orf19.14108 – Aldo-keto reductase superfamily protein in Candida albicans

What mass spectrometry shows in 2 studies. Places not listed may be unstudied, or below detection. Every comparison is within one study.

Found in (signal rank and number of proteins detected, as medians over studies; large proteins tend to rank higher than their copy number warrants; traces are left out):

cultured cells | rank 1100 of 3300 (1 study)
bone marrow-derived macrophages (Mus musculus with Candida albicans) | rank 6300 of 9300 (1 study)

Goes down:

Candida albicans SC5314 cells; Spider medium vs YNB minimal medium: 2.9× (n=4)